# Human plasma lipids 2 hours after a borage oil meal versus a control fat meal

In a blinded crossover study, healthy adults ate a test meal made either with borage oil, a rich source of gamma-linolenic acid (GLA, 18:3 n-6), or with a control blend of corn, safflower, sunflower and olive oils. Plasma lipids taken 2 hours later were compared by reversed-phase LC-MS in positive ion mode. At this time, newly absorbed fat circulates mainly as chylomicron triglycerides.

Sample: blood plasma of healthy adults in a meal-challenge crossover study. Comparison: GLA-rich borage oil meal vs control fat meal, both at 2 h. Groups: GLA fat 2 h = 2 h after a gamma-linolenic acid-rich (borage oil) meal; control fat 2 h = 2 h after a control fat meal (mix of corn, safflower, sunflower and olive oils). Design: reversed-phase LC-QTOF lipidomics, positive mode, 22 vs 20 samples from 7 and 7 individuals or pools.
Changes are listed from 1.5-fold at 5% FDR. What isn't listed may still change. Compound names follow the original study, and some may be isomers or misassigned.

Of 263 compounds tested, 20 were higher and none lower in “GLA fat 2 h” than in “control fat 2 h”.

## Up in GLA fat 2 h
name	fold_change	consistent_replicates
TG 54:9	63×	22/22
TG 54:8	44×	22/22
TG 48:6	22×	22/22
TG 60:5	13×	22/22
TG 60:6	9.2×	22/22
TG 60:4	8.4×	22/22
TG 64:4	7.4×	22/22
TG 64:3	7.4×	22/22
TG 58:4	7.3×	22/22
TG 56:10	6.3×	22/22
TG 62:4	6.2×	22/22
TG 58:5	6×	22/22
DG 36:6	5.8×	22/22
TG 52:6	5.3×	22/22
TG 54:7	4.8×	22/22
TG 48:5	4.1×	22/22
TG 62:3	3.3×	22/22
TG 46:5	2.9×	22/22
TG 58:6	2.6×	22/22
LPC 18:3	2.4×	22/22

The species that rise are highly unsaturated triglycerides such as TG 54:9 and TG 54:8, which fit glycerol backbones carrying two or three 18:3 chains, along with DG 36:6 and LPC 18:3. Long triglycerides (TG 60–64) also rise, which fits the longer monounsaturated fatty acids found in borage oil. This method cannot tell gamma-linolenic from alpha-linolenic acid, so 18:3 species are assigned by composition only. The replicates are repeat test days from 7 individuals.